**Cytochrome b-c1 complex subunit 7 (qcr7) in Schizosaccharomyces pombe**

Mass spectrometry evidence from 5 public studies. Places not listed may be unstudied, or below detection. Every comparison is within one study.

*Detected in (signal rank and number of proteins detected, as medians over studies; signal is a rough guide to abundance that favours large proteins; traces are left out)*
  cultured cells — no. 690 of 1800 (4 studies, 600 to 820)

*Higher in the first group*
  phosphate-free medium for 8 h vs before starvation, in Schizosaccharomyces pombe whole-cell lysates: 1.6×
  phosphate-free medium for 12 h vs before starvation, in Schizosaccharomyces pombe whole-cell lysates: 1.8×
  phosphate-free medium for 24 h vs before starvation, in Schizosaccharomyces pombe whole-cell lysates: 2.4×

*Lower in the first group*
  thiamine (6 h, slp1 repression) vs 0 h, in fission yeast p41-nmt1:slp1 cells grown in EMM: 2× (n=4)